lars1.L (leucine--tRNA ligase), Xenopus laevis [Q6AX83]

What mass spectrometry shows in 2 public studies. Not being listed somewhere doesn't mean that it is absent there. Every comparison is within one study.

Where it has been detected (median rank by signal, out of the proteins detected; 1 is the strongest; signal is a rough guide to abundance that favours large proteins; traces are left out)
oocytes — no. 440 of 5100 (1 study)

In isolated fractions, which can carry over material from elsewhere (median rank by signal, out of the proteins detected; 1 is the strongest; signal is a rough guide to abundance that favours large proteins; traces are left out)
egg extract, sucrose gradient fraction — no. 130 of 2000 (1 study)

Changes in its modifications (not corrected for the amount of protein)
S722 phosphorylation (Q6AX83): Gwl depletion vs control antibody, at germinal vesicle breakdown — progesterone-matured Xenopus laevis oocytes injected with HA-TRIM21 mRNA — quantified only in Gwl-depleted GVBD (n=5)